Title: dHspB8 (LD37169p), Drosophila melanogaster [Q9VWG1]

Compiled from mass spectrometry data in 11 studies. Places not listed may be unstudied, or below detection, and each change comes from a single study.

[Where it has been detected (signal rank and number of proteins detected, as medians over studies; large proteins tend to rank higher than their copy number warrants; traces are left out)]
• female reproductive tract: #130 of 1700 (1 study)
• testis: #410 of 5700 (1 study)
• S2 cells: #450 of 1400 (1 study)
• S2 cells (Drosophila melanogaster with Cricket paralysis virus): #450 of 1400 (1 study)
• male accessory gland: #480 of 1500 (1 study)
• midgut: #590 of 1900 (2 studies, 550 to 630)
• head: #1100 of 3800 (1 study)
• embryo: #990 of 1600 (1 study)

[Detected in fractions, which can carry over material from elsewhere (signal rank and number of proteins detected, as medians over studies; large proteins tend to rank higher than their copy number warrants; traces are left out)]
• L2-4 cells, cytoplasm: #180 of 3300 (1 study)
• L2-4 cells, membranes: #280 of 3900 (1 study)
• L2-4 cells, soluble nuclear extract: #390 of 3800 (1 study)
• L2-4 cells, chromatin: #690 of 3400 (1 study)
• L2-4 cells, final pellet: #960 of 3300 (1 study)

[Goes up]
• salm knockdown vs wild type [indirect flight muscles of adult Drosophila melanogaster]: 9.2x (n=2)
• 0 h RPF vs -4 h RPF [midguts of w1118 Drosophila melanogaster animals]: 1.5x (n=4)

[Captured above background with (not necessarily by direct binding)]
• Golgi Mgat2-TurboID vs lacZ without TurboID [NeutrAvidin pull-downs of biotinylated proteins from fat body of Drosophila melanogaster larvae 6 h after wing imaginal disc ablation]: quantified only in Golgi Mgat2-TurboID (n=3)
• cytosolic V5-TurboID vs lacZ without TurboID [NeutrAvidin pull-downs of biotinylated proteins from fat body of Drosophila melanogaster larvae 6 h after wing imaginal disc ablation]: quantified only in cytosolic V5-TurboID (n=3)
• cytosolic V5-TurboID vs lacZ without TurboID [NeutrAvidin pull-downs of biotinylated proteins from fat body of Drosophila melanogaster larvae 0 h after wing imaginal disc ablation]: quantified only in cytosolic V5-TurboID (n=3)
• cytosolic V5-TurboID vs lacZ without TurboID [NeutrAvidin pull-downs of biotinylated proteins from fat body of non-ablated Drosophila melanogaster larvae, sampled at the 0 h time point]: quantified only in cytosolic V5-TurboID (n=3)
• FLAG-dIntS13 wild-type pull-down vs naive cells pull-down [anti-FLAG pull-downs from nuclear extracts of Drosophila S2 cells]: quantified only in dIntS13 wild type (n=3)

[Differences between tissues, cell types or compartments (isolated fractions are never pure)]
• jump muscle vs flight muscle [Drosophila melanogaster]: 4.8x higher (n=2)